# Caenorhabditis elegans hrpf-1, HnRNP F homolog [Q9BIB7]

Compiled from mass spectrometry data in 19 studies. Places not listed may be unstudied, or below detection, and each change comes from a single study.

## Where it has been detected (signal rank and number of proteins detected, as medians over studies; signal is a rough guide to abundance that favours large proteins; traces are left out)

embryo; #990 of 1900 (1 study)
whole organism; #1500 of 4500 (5 studies, 900 to 1800)
whole animal; #1700 of 5000 (3 studies, 1200 to 1800)
gonad; #1300 of 2500 (1 study)
young adult; #1900 of 5200 (2 studies, 1600 to 2200)
whole body; #2000 of 5100 (4 studies, 640 to 2800)

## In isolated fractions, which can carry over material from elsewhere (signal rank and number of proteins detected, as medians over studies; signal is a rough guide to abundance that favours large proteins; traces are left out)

whole animal, polysomes; #450 of 2900 (1 study)
whole animal, insoluble fraction; #820 of 3900 (1 study)

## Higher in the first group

whole L1 larvae of Caenorhabditis elegans (wild type N2); UV-B (60 mJ/cm2, 6 h) vs mock treatment: 1.7× (n=5)
whole L1 larvae of Caenorhabditis elegans lin-52(n771) mutants; UV-B (60 mJ/cm2, 6 h) vs mock treatment: 1.6× (n=5)
insoluble protein aggregates from Caenorhabditis elegans; day 6 vs day 0, wild type: 3.5× (n=3)

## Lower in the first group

whole daf-2(e1370) mutant Caenorhabditis elegans larvae; L3 larvae (exiting dauer) vs dauer larvae: quantified only in dauer (n=3)